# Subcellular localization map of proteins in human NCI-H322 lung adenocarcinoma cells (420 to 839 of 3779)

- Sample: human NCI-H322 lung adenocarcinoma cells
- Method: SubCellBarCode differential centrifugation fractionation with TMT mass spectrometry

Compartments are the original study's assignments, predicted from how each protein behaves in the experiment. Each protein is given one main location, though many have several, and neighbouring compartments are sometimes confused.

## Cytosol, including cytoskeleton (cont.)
symbol,protein id,note
BAG3,O95817,
BAG6,P46379,
BBS4,Q96RK4,
BCR,P11274,UniProt gives postsynaptic density and cell projection
BECN1,Q14457,
BICD1,Q96G01,UniProt gives Golgi
BIRC6,Q9NR09,
BLOC1S2,Q6QNY1,
BLOC1S3,Q6QNY0,
BLOC1S4,Q9NUP1,
BLOC1S5,Q8TDH9,
BLOC1S6,Q9UL45,
BNIP2,Q12982,
BOD1,Q96IK1,
BORA,Q6PGQ7,
BRK1,Q8WUW1,
BTF3L4,Q96K17,
BZW1,Q7L1Q6,
C1orf122,Q6ZSJ8,
C1orf198,Q9H425,
C1orf52,Q8N6N3,
C3orf38,Q5JPI3,
C5orf22,Q49AR2,
C8orf76,Q96K31,
C9orf72,Q96LT7,
CAD,P27708,
CALCOCO2,Q13137,
CAMK2G,Q13555,UniProt gives sarcoplasmic reticulum membrane
CAMKK1,Q8N5S9,
CAMSAP2,Q08AD1,
CAPN15,O75808,
CAPZA1,P52907,
CAPZB,P47756,
CARD8,Q9Y2G2,
CARM1,Q86X55,
CASKIN1,Q8WXD9,
CASKIN2,Q8WXE0,
CAST,P20810,
CBY1,Q9Y3M2,
CCDC28A,Q8IWP9,
CCDC6,Q16204,
CCDC88A,Q3V6T2,
CCDC9,Q9Y3X0,
CCDC91,Q7Z6B0,UniProt gives membrane and Golgi
CCNB1,P14635,
CCNB2,O95067,
CCND1,P24385,
CCT2,P78371,
CCT3,P49368,
CCT4,P50991,
CCT5,P48643,
CCT6A,P40227,
CCT7,Q99832,
CCT8,P50990,
CD2AP,Q9Y5K6,
CDC20,Q12834,
CDC42BPB,Q9Y5S2,
CDC42EP1,Q00587,
CDC42EP2,O14613,
CDK16,Q00536,
CDK4,P11802,
CDK5,Q00535,
CDR2,Q01850,
CEP112,Q8N8E3,
CEP170,Q5SW79,
CEP170B,Q9Y4F5,
CEP192,Q8TEP8,
CEP250,Q9BV73,
CEP55,Q53EZ4,
CEP76,Q8TAP6,
CEP97,Q8IW35,
CFDP1,Q9UEE9,UniProt gives chromosome and centromere
CHD1L,Q86WJ1,UniProt gives nucleus and chromosome
CHEK2,O96017,UniProt gives nucleus and pml body
CHRAC1,Q9NRG0,UniProt gives nucleus
CINP,Q9BW66,UniProt gives nucleus
CLASP2,O75122,
CLSTN1,O94985,UniProt gives postsynaptic cell membrane and endoplasmic reticulum
CLTA,P09496,
CLTB,P09497,
CMIP,Q8IY22,
CNOT4,O95628,
CNTRL,Q7Z7A1,
COASY,Q13057,
COG6,Q9Y2V7,UniProt gives Golgi
COPB2,P35606,
COPG1,Q9Y678,
COPS2,P61201,
COPS3,Q9UNS2,
COPS4,Q9BT78,
COPS5,Q92905,
COPS6,Q7L5N1,
COPS7A,Q9UBW8,
COPZ1,P61923,
CPAP,Q9HC77,
CROCC,Q5TZA2,
CRYBG3,Q68DQ2,
CRYZL1,O95825,UniProt gives early endosome
CSPG4,Q6UVK1,UniProt gives cell membrane and apical cell membrane
CUEDC1,Q9NWM3,
CUL3,Q13618,
CUL4B,Q13620,
CUL5,Q93034,UniProt gives nucleus
CUL7,Q14999,
CUL9,Q8IWT3,
CUTC,Q9NTM9,
CYFIP1,Q7L576,
DAP,P51397,
DCAF10,Q5QP82,
DCAF11,Q8TEB1,
DCAF7,P61962,
DCP1B,Q8IZD4,
DCPS,Q96C86,
DCTN5,Q9BTE1,
DDHD1,Q8NEL9,
DDHD2,O94830,
DDI2,Q5TDH0,
DDX11,Q96FC9,
DEF8,Q6ZN54,
DENND6A,Q8IWF6,
DGKZ,Q13574,
DHPS,P49366,
DHRS11,Q6UWP2,UniProt gives secreted
DIAPH3,Q9NSV4,
DIP2A,Q14689,UniProt gives cell membrane and mitochondrion
DIS3L,Q8TF46,
DMXL1,Q9Y485,
DMXL2,Q8TDJ6,
DNA2,P51530,UniProt gives nucleus and mitochondrion
DNAJB1,P25685,
DNAJB4,Q9UDY4,
DNAJC2,Q99543,
DNAJC21,Q5F1R6,
DNAJC7,Q99615,
DNAJC9,Q8WXX5,
DNPEP,Q9ULA0,
DOCK5,Q9H7D0,
DOCK7,Q96N67,UniProt gives cell projection and axon
DPP9,Q86TI2,
DPY30,Q9C005,UniProt gives nucleus and Golgi
DTD1,Q8TEA8,
DTNBP1,Q96EV8,
DTWD1,Q8N5C7,UniProt gives nucleus
DUS2,Q9NX74,
DUSP14,O95147,
DYNC1H1,Q14204,
DYNC1I2,Q13409,
DYNC1LI1,Q9Y6G9,
DYNLT3,P51808,
DYRK1A,Q13627,UniProt gives nucleus
EDF1,O60869,
EEF1D,P29692,UniProt gives nucleus
EEF1G,P26641,
EGLN1,Q9GZT9,
EHD1,Q9H4M9,UniProt gives recycling endosome membrane and early endosome membrane
EHD2,Q9NZN4,
EHD4,Q9H223,UniProt gives early endosome membrane and recycling endosome membrane
EIF1AY,O14602,
EIF2A,Q9BY44,
EIF2B1,Q14232,
EIF2D,P41214,
EIF4A1,P60842,
EIF4A2,Q14240,
EIF4E,P06730,
EIF4G1,Q04637,
EIF4G3,O43432,
EIF4H,Q15056,
EIF5A2,Q9GZV4,
EIF6,P56537,
ELK1,P19419,UniProt gives nucleus
EML3,Q32P44,
EML4,Q9HC35,
EPN2,O95208,
EPS15,P42566,
ERC1,Q8IUD2,
EXOC1,Q9NV70,
EXOC2,Q96KP1,UniProt gives midbody and midbody ring
EXOC3,O60645,
EXOC4,Q96A65,
EXOC5,O00471,
EXOC6B,Q9Y2D4,
EXOC7,Q9UPT5,
EXOC8,Q8IYI6,
FAF1,Q9UNN5,UniProt gives nucleus
FAM83G,A6ND36,
FBXL12,Q9NXK8,
FBXL17,Q9UF56,
FBXL3,Q9UKT7,
FBXO22,Q8NEZ5,
FBXO3,Q9UK99,UniProt gives nucleus
FBXO44,Q9H4M3,
FBXO46,Q6PJ61,
FCHO2,Q0JRZ9,UniProt gives membrane and clathrin-coated pit
FCHSD2,O94868,
FEM1B,Q9UK73,
FERMT2,Q96AC1,
FHIT,P49789,
FHL3,Q13643,
FKBP3,Q00688,UniProt gives nucleus
FKBP4,Q02790,
FLAD1,Q8NFF5,
FLCN,Q8NFG4,
FLII,Q13045,
FLYWCH2,Q96CP2,
FOXO3,O43524,
FRYL,O94915,
FTO,Q9C0B1,
FTSJ1,Q9UET6,
GABARAP,O95166,
GABARAPL2,P60520,
GAN,Q9H2C0,
GANC,Q8TET4,
GBE1,Q04446,
GBF1,Q92538,
GEMIN6,Q8WXD5,
GEN1,Q17RS7,UniProt gives nucleus
GET4,Q7L5D6,
GFOD1,Q9NXC2,UniProt gives secreted
GFOD2,Q3B7J2,UniProt gives secreted and extracellular space
GGA1,Q9UJY5,UniProt gives Golgi and endosome membrane
GGA2,Q9UJY4,UniProt gives Golgi and endosome membrane
GGT7,Q9UJ14,UniProt gives membrane
GIGYF1,O75420,
GINS1,Q14691,UniProt gives nucleus and chromosome
GINS2,Q9Y248,UniProt gives nucleus and chromosome
GINS3,Q9BRX5,UniProt gives nucleus and chromosome
GINS4,Q9BRT9,
GMNN,O75496,
GMPS,P49915,
GOLPH3L,Q9H4A5,UniProt gives Golgi
GPATCH2,Q9NW75,UniProt gives nucleus and nucleolus
GPS1,Q13098,
GRHPR,Q9UBQ7,
GRIPAP1,Q4V328,UniProt gives early endosome membrane and recycling endosome membrane
GSTZ1,O43708,
GTF2A1,P52655,UniProt gives nucleus
GTF3A,Q92664,UniProt gives nucleus
HACE1,Q8IYU2,
HAGH,Q16775,
HDAC7,Q8WUI4,
HDGF,P51858,
HEATR5A,Q86XA9,
HECTD3,Q5T447,
HECTD4,Q9Y4D8,UniProt gives membrane
HERC1,Q15751,
HGS,O14964,
HIF1AN,Q9NWT6,
HIP1R,O75146,
HMGB2,P26583,
HOMER2,Q9NSB8,
HOMER3,Q9NSC5,
HPCAL1,P37235,UniProt gives membrane
HPS4,Q9NQG7,
HPS5,Q9UPZ3,
HSPA14,Q0VDF9,
HSPA2,P54652,
HSPA4,P34932,
HSPA4L,O95757,
HSPA6,P17066,
HSPA8,P11142,
HSPBAP1,Q96EW2,
HSPH1,Q92598,
HYI,Q5T013,
ICA1L,Q8NDH6,
IFT140,Q96RY7,
ILK,Q13418,
IMPDH2,P12268,
INPP5B,P32019,
IPO13,O94829,
IPO7,O95373,
IQGAP1,P46940,
IQGAP2,Q13576,
IQGAP3,Q86VI3,
IRAK4,Q9NWZ3,
IREB2,P48200,
ISOC1,Q96CN7,
IST1,P53990,
ITCH,Q96J02,
ITGB1BP1,O14713,
JMY,Q8N9B5,
KAT8,Q9H7Z6,UniProt gives nucleus and chromosome
KATNAL2,Q8IYT4,
KBTBD4,Q9NVX7,
KCMF1,Q9P0J7,
KCTD10,Q9H3F6,UniProt gives nucleus
KCTD21,Q4G0X4,
KCTD3,Q9Y597,UniProt gives cell membrane
KCTD5,Q9NXV2,
KEAP1,Q14145,
KIAA0586,Q9BVV6,
KIAA0930,Q6ICG6,
KIF11,P52732,
KLHL13,Q9P2N7,
KLHL22,Q53GT1,
KLHL26,Q53HC5,
KLHL36,Q8N4N3,
KLHL42,Q9P2K6,
KPNA3,O00505,
KPNA4,O00629,
KPNA6,O60684,
KPTN,Q9Y664,UniProt gives lysosome and cell projection
LACTB2,Q53H82,UniProt gives mitochondrion
LENG1,Q96BZ8,
LIMCH1,Q9UPQ0,
LIMK1,P53667,
LMO7,Q8WWI1,
LNX2,Q8N448,
LONRF2,Q1L5Z9,
LPIN2,Q92539,
LRBA,P50851,UniProt gives cell membrane and endoplasmic reticulum
LRCH1,Q9Y2L9,
LRCH3,Q96II8,
LRRC14,Q15048,
LRRC45,Q96CN5,
LRRFIP1,Q32MZ4,
LTN1,O94822,
LYPLA1,O75608,
LZTR1,Q8N653,UniProt gives endomembrane system and recycling endosome
LZTS2,Q9BRK4,
MACF1,O94854,
MAGED1,Q9Y5V3,
MAP1B,P46821,
MAP1S,Q66K74,
MAP3K5,Q99683,
MAP3K6,O95382,
MAP4,P27816,
MAPKAP1,Q9BPZ7,
MAST2,Q6P0Q8,
MAT2A,P31153,
MAT2B,Q9NZL9,
MELK,Q14680,UniProt gives cell membrane
METAP2,P50579,
MEX3C,Q5U5Q3,
MEX3D,Q86XN8,
MGLL,Q99685,
MICAL3,Q7RTP6,
MITD1,Q8WV92,UniProt gives late endosome membrane and midbody
MLST8,Q9BVC4,
MLX,Q9UH92,
MMS19,Q96T76,
MND1,Q9BWT6,UniProt gives nucleus
MOB4,Q9Y3A3,
MON2,Q7Z3U7,UniProt gives early endosome membrane
MORC4,Q8TE76,UniProt gives nucleus
MPST,P25325,
MSANTD2,Q6P1R3,
MTMR14,Q8NCE2,
MTMR3,Q13615,
MTMR4,Q9NYA4,
MTMR6,Q9Y217,
MTMR8,Q96EF0,UniProt gives nucleus
MTMR9,Q96QG7,
MYCBP,Q99417,
MYH10,P35580,UniProt gives cell projection and lamellipodium
MYO10,Q9HD67,
MYO1E,Q12965,
MYO9A,B2RTY4,
MZT1,Q08AG7,
MZT2B,Q6NZ67,
NAA10,P41227,
NAA15,Q9BXJ9,
NAA16,Q6N069,
NAA20,P61599,
NAA25,Q14CX7,
NAA30,Q147X3,
NAA50,Q9GZZ1,
NACA,Q13765,
NAE1,Q13564,UniProt gives cell membrane
NAPG,Q99747,UniProt gives membrane and Golgi
NBEA,Q8NFP9,
NCAPG,Q9BPX3,
NCDN,Q9UBB6,
NCK2,O43639,
NCKAP1,Q9Y2A7,UniProt gives cell membrane and cell projection
NCOA7,Q8NI08,UniProt gives nucleus
NEDD1,Q8NHV4,
NEDD4,P46934,
NEK1,Q96PY6,
NHSL1,Q5SYE7,
NISCH,Q9Y2I1,
NKIRAS2,Q9NYR9,
NMD3,Q96D46,
NMT2,O60551,
NPRL2,Q8WTW4,UniProt gives lysosome
NRBF2,Q96F24,
NSFL1C,Q9UNZ2,
NSMCE1,Q8WV22,UniProt gives nucleus and chromosome
OCRL,Q01968,
OGFOD1,Q8N543,
OGFR,Q9NZT2,
ORC4,O43929,UniProt gives nucleus
OSBPL1A,Q9BXW6,UniProt gives late endosome
OSBPL6,Q9BZF3,
OTUD4,Q01804,
OTUD6B,Q8N6M0,
OXSR1,O95747,
PA2G4,Q9UQ80,
PANK1,Q8TE04,
PAPSS1,O43252,
PAPSS2,O95340,
PARD3,Q8TEW0,
PARD6B,Q9BYG5,
PATL1,Q86TB9,
PCMTD1,Q96MG8,
PDAP1,Q13442,
PDCL3,Q9H2J4,
PDE12,Q6L8Q7,UniProt gives mitochondrion
PDE4DIP,Q5VU43,
PDIK1L,Q8N165,UniProt gives nucleus
PDZD11,Q5EBL8,
PFDN1,O60925,
PFDN6,O15212,
PFKFB3,Q16875,
PHKA1,P46020,UniProt gives cell membrane
PHKB,Q93100,UniProt gives cell membrane
PHKG2,P15735,
PHLDA2,Q53GA4,
PHLDA3,Q9Y5J5,
PHLDB2,Q86SQ0,
PHLPP2,Q6ZVD8,